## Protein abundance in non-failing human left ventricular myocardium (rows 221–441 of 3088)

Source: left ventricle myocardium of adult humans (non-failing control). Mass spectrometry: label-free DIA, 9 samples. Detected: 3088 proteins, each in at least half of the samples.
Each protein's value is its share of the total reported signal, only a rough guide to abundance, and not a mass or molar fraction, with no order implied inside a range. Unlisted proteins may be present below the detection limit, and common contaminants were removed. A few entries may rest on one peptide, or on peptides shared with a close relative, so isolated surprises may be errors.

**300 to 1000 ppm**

| gene | protein name |
| --- | --- |
| ADH5 | Alcohol dehydrogenase class-3 |
| AK3 | GTP:AMP phosphotransferase AK3, mitochondrial |
| AK4 | Adenylate kinase 4, mitochondrial |
| AKR1B1 | Aldo-keto reductase family 1 member B1 |
| ANKRD2 | Ankyrin repeat domain-containing protein 2 |
| APOA1 | Apolipoprotein A-I |
| BDH1 | D-beta-hydroxybutyrate dehydrogenase, mitochondrial |
| CAVIN1 | Caveolae-associated protein 1 |
| CDH13 | Cadherin-13 |
| COX17 | Cytochrome c oxidase copper chaperone |
| COX6A2 | Cytochrome c oxidase subunit 6A2, mitochondrial |
| COX7C | Cytochrome c oxidase subunit 7C, mitochondrial |
| CPT1B | Carnitine O-palmitoyltransferase 1, muscle isoform |
| CRIP2 | Cysteine-rich protein 2 |
| CRYM | Ketimine reductase mu-crystallin |
| DCN | Decorin |
| ETFDH | Electron transfer flavoprotein-ubiquinone oxidoreductase, mitochondrial |
| FABP5 | Fatty acid-binding protein 5 |
| FLNB/FLNC | Filamin-B |
| GLO1 | Lactoylglutathione lyase |
| HNRNPA2B1 | Heterogeneous nuclear ribonucleoproteins A2/B1 |
| HSPB2 | Heat shock protein beta-2 |
| IGLL5 | Immunoglobulin lambda-like polypeptide 5 |
| ISOC1 | Isochorismatase domain-containing protein 1 |
| LGALS3BP | Galectin-3-binding protein |
| LMNA | Prelamin-A/C |
| LRPPRC | Leucine-rich PPR motif-containing protein, mitochondrial |
| LUM | Lumican |
| MAOB | Amine oxidase [flavin-containing] B |
| NDUFA2 | NADH dehydrogenase [ubiquinone] 1 alpha subcomplex subunit 2 |
| NDUFB1 | NADH dehydrogenase [ubiquinone] 1 beta subcomplex subunit 1 |
| NDUFS2 | NADH dehydrogenase [ubiquinone] iron-sulfur protein 2, mitochondrial |
| NDUFS6 | NADH dehydrogenase [ubiquinone] iron-sulfur protein 6, mitochondrial |
| NDUFS7 | NADH dehydrogenase [ubiquinone] iron-sulfur protein 7, mitochondrial |
| NDUFS8 | NADH dehydrogenase [ubiquinone] iron-sulfur protein 8, mitochondrial |
| NEBL | Nebulette |
| PFN1 | Profilin-1 |
| PHB2 | Prohibitin-2 |
| PLEC | Plectin |
| PRDX1/PRDX4 | Peroxiredoxin-1 |
| PRKAR1A | cAMP-dependent protein kinase type I-alpha regulatory subunit |
| PSAP | Prosaposin |
| RAB13/RAB8A/RAB10/… | Ras-related protein Rab-13 |
| SDHA | Succinate dehydrogenase [ubiquinone] flavoprotein subunit, mitochondrial |
| SERPINA3 | Alpha-1-antichymotrypsin |
| SLC25A11 | Mitochondrial 2-oxoglutarate/malate carrier protein |
| SLC25A12 | Electrogenic aspartate/glutamate antiporter SLC25A12, mitochondrial |
| SLC25A6 | ADP/ATP translocase 3 |
| SUCLG2 | Succinate--CoA ligase [GDP-forming] subunit beta, mitochondrial |
| SYNPO2L | Synaptopodin 2-like protein |
| TNS1 | Tensin-1 |
| TRAP1 | Heat shock protein 75 kDa, mitochondrial |
| TUBA8 | Tubulin alpha-8 chain |
| TUBAL3/TUBA4A/TUBA1C | Tubulin alpha chain-like 3 |
| VCP | Transitional endoplasmic reticulum ATPase |
| YWHAZ | 14-3-3 protein zeta/delta |

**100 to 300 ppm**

| gene | description |
| --- | --- |
| ABLIM1 | Actin-binding LIM protein 1 |
| ACADS | Short-chain specific acyl-CoA dehydrogenase, mitochondrial |
| ACO1 | Cytoplasmic aconitate hydratase |
| ACOT13 | Acyl-coenzyme A thioesterase 13 |
| ACOT9 | Acyl-coenzyme A thioesterase 9, mitochondrial |
| ACSS1 | Acetyl-coenzyme A synthetase 2-like, mitochondrial |
| ACY1 | Aminoacylase-1 |
| AGL | Glycogen debranching enzyme |
| AHNAK | Neuroblast differentiation-associated protein AHNAK |
| AK2 | Adenylate kinase 2, mitochondrial |
| AKR7A2 | Aflatoxin B1 aldehyde reductase member 2 |
| ALDH5A1 | Succinate-semialdehyde dehydrogenase, mitochondrial |
| ALDH9A1 | 4-trimethylaminobutyraldehyde dehydrogenase |
| ANXA11 | Annexin A11 |
| ANXA5 | Annexin A5 |
| ANXA7 | Annexin A7 |
| APOO | MICOS complex subunit MIC26 |
| ARL6IP5 | PRA1 family protein 3 |
| ASB6 | Ankyrin repeat and SOCS box protein 6 |
| ATP1A1/ATP1A3 | Sodium/potassium-transporting ATPase subunit alpha-1 |
| BAG3 | BAG family molecular chaperone regulator 3 |
| BGN | Biglycan |
| BSG | Basigin |
| C3 | Complement C3 |
| CALM1/CALM2/CALM3 | Calmodulin-1 |
| CALR | Calreticulin |
| CAMK2B/CAMK2G/CAMK2D/… | Calcium/calmodulin-dependent protein kinase type II subunit beta |
| CAPZA2 | F-actin-capping protein subunit alpha-2 |
| CD36 | Platelet glycoprotein 4 |
| CFL2 | Cofilin-2 |
| CHCHD3 | MICOS complex subunit MIC19 |
| CISD1 | CDGSH iron-sulfur domain-containing protein 1 |
| CLTC | Clathrin heavy chain 1 |
| COL6A2 | Collagen alpha-2(VI) chain |
| COL6A3 | Collagen alpha-3(VI) chain |
| COQ8A | Atypical kinase COQ8A, mitochondrial |
| COQ9 | Ubiquinone biosynthesis protein COQ9, mitochondrial |
| CRYZ | Quinone oxidoreductase |
| CTNNB1 | Catenin beta-1 |
| CTSB | Cathepsin B |
| CYB5R1 | NADH-cytochrome b5 reductase 1 |
| CYB5R3 | NADH-cytochrome b5 reductase 3 |
| DCXR | L-xylulose reductase |
| DDT | D-dopachrome decarboxylase |
| DGLUCY | D-glutamate cyclase, mitochondrial |
| DMD | Dystrophin |
| DSTN | Destrin |
| ECI2 | Enoyl-CoA delta isomerase 2 |
| EEF2 | Elongation factor 2 |
| EHD2 | EH domain-containing protein 2 |
| EIF4A1/EIF4A2 | Eukaryotic initiation factor 4A-I |
| EIF5A | Eukaryotic translation initiation factor 5A-1 |
| ESD | S-formylglutathione hydrolase |
| F13A1 | Coagulation factor XIII A chain |
| FABP4 | Fatty acid-binding protein, adipocyte |
| FAM162A | Protein FAM162A |
| FGB | Fibrinogen beta chain |
| FLNA/FLNC | Filamin-A |
| GLRX | Glutaredoxin-1 |
| GLUD1 | Glutamate dehydrogenase 1, mitochondrial |
| GNAI2/GNAI3/GNAO1/… | Guanine nucleotide-binding protein G(i) subunit alpha-2 |
| GPD1L | Glycerol-3-phosphate dehydrogenase 1-like protein |
| GPNMB | Transmembrane glycoprotein NMB |
| GPX3 | Glutathione peroxidase 3 |
| GRHPR | Glyoxylate reductase/hydroxypyruvate reductase |
| GSN | Gelsolin |
| GSTK1 | Glutathione S-transferase kappa 1 |
| GYS1 | Glycogen [starch] synthase, muscle |
| HAGH | Hydroxyacylglutathione hydrolase, mitochondrial |
| HINT1 | Adenosine 5'-monophosphoramidase HINT1 |
| HMGCS1 | Hydroxymethylglutaryl-CoA synthase, cytoplasmic |
| HRC | Sarcoplasmic reticulum histidine-rich calcium-binding protein |
| HSD17B4 | Peroxisomal multifunctional enzyme type 2 |
| HSPB3 | Heat shock protein beta-3 |
| HSPB8 | Heat shock protein beta-8 |
| HSPG2 | Basement membrane-specific heparan sulfate proteoglycan core protein |
| IARS2 | Isoleucine--tRNA ligase, mitochondrial |
| IDH3A | Isocitrate dehydrogenase [NAD] subunit alpha, mitochondrial |
| IDH3B | Isocitrate dehydrogenase [NAD] subunit beta, mitochondrial |
| IDH3G | Isocitrate dehydrogenase [NAD] subunit gamma, mitochondrial |
| IGHG2/IGHG4 | Immunoglobulin heavy constant gamma 2 |
| IGKC | Immunoglobulin kappa constant |
| JPH2 | Junctophilin-2 |
| JUP/CTNNB1 | Junction plakoglobin |
| LAMB1 | Laminin subunit beta-1 |
| MACROD1 | ADP-ribose glycohydrolase MACROD1 |
| MAOA | Amine oxidase [flavin-containing] A |
| MAP4 | Microtubule-associated protein 4 |
| MCCC2 | Methylcrotonoyl-CoA carboxylase beta chain, mitochondrial |
| MGST2 | Microsomal glutathione S-transferase 2 |
| MIF | Macrophage migration inhibitory factor |
| MLIP | Muscular LMNA-interacting protein |
| MT-ATP6 | ATP synthase F(0) complex subunit a |
| MT-ATP8 | ATP synthase F(0) complex subunit 8 |
| NDUFA11 | NADH dehydrogenase [ubiquinone] 1 alpha subcomplex subunit 11 |
| NDUFA12 | NADH dehydrogenase [ubiquinone] 1 alpha subcomplex subunit 12 |
| NDUFA6 | NADH dehydrogenase [ubiquinone] 1 alpha subcomplex subunit 6 |
| NDUFA7 | NADH dehydrogenase [ubiquinone] 1 alpha subcomplex subunit 7 |
| NDUFB11 | NADH dehydrogenase [ubiquinone] 1 beta subcomplex subunit 11, mitochondrial |
| NDUFB3 | NADH dehydrogenase [ubiquinone] 1 beta subcomplex subunit 3 |
| NDUFB9 | NADH dehydrogenase [ubiquinone] 1 beta subcomplex subunit 9 |
| NDUFC2 | NADH dehydrogenase [ubiquinone] 1 subunit C2 |
| NDUFS4 | NADH dehydrogenase [ubiquinone] iron-sulfur protein 4, mitochondrial |
| NDUFS5 | NADH dehydrogenase [ubiquinone] iron-sulfur protein 5 |
| NME2P1/NME1 | Putative nucleoside diphosphate kinase |
| NPEPPS | Puromycin-sensitive aminopeptidase |
| OGN | Mimecan |
| OPA1 | Dynamin-like GTPase OPA1, mitochondrial |
| P4HB | Protein disulfide-isomerase |
| PAFAH1B2 | Platelet-activating factor acetylhydrolase IB subunit alpha2 |
| PALLD | Palladin |
| PDHX | Pyruvate dehydrogenase protein X component, mitochondrial |
| PDIA3 | Protein disulfide-isomerase A3 |
| PDIA6 | Protein disulfide-isomerase A6 |
| PFKP | ATP-dependent 6-phosphofructokinase, platelet type |
| PGM5 | Phosphoglucomutase-like protein 5 |
| PKP2 | Plakophilin-2 |
| PLIN4 | Perilipin-4 |
| PPP2CB/PPP2CA | Serine/threonine-protein phosphatase 2A catalytic subunit beta isoform |
| PPP2R1A | Serine/threonine-protein phosphatase 2A 65 kDa regulatory subunit A alpha isoform |
| PSMA1 | Proteasome subunit alpha type-1 |
| PYGM | Glycogen phosphorylase, muscle form |
| QDPR | Dihydropteridine reductase |
| RAB11B | Ras-related protein Rab-11B |
| RAB1A/RAB1B | Ras-related protein Rab-1A |
| RAB33B | Ras-related protein Rab-33B |
| RASAL2 | Ras GTPase-activating protein nGAP |
| RNH1 | Ribonuclease inhibitor |
| RPL14 | Large ribosomal subunit protein eL14 |
| RPL27A | Large ribosomal subunit protein uL15 |
| RPLP1 | Large ribosomal subunit protein P1 |
| RPLP2 | Large ribosomal subunit protein P2 |
| RPS7 | Small ribosomal subunit protein eS7 |
| RPSA | Small ribosomal subunit protein uS2 |
| RSU1 | Ras suppressor protein 1 |
| RYR2 | Ryanodine receptor 2 |
| SAA1 | Serum amyloid A-1 protein |
| SELENBP1 | Methanethiol oxidase |
| SERPINA1 | Alpha-1-antitrypsin |
| SMYD1 | Histone-lysine N-methyltransferase SMYD1 |
| SNTA1 | Alpha-1-syntrophin |
| SORBS1 | Sorbin and SH3 domain-containing protein 1 |
| SORBS2 | Sorbin and SH3 domain containing 2 |
| SPTAN1 | Spectrin alpha chain, non-erythrocytic 1 |
| SPTB | Spectrin beta chain, erythrocytic |
| SPTBN1 | Spectrin beta chain, non-erythrocytic 1 |
| SRSF3 | Serine/arginine-rich splicing factor 3 |
| SYNM | Synemin |
| TIMM13 | Mitochondrial import inner membrane translocase subunit Tim13 |
| TLN1 | Talin-1 |
| TMOD1 | Tropomodulin-1 |
| TPP1 | Tripeptidyl-peptidase 1 |
| TUBB4B | Tubulin beta-4B chain |
| UBA1 | Ubiquitin-like modifier-activating enzyme 1 |
| UBE2N | Ubiquitin-conjugating enzyme E2 N |
| UGP2 | UTP--glucose-1-phosphate uridylyltransferase |
| UQCR10 | Cytochrome b-c1 complex subunit 9 |
| VAPA | Vesicle-associated membrane protein-associated protein A |
| VAT1 | Synaptic vesicle membrane protein VAT-1 homolog |
| VDAC3 | Non-selective voltage-gated ion channel VDAC3 |
| VTN | Vitronectin |
| WDR1 | WD repeat-containing protein 1 |
| XIRP1 | Xin actin-binding repeat-containing protein 1 |
| YWHAE | 14-3-3 protein epsilon |
| YWHAG | 14-3-3 protein gamma |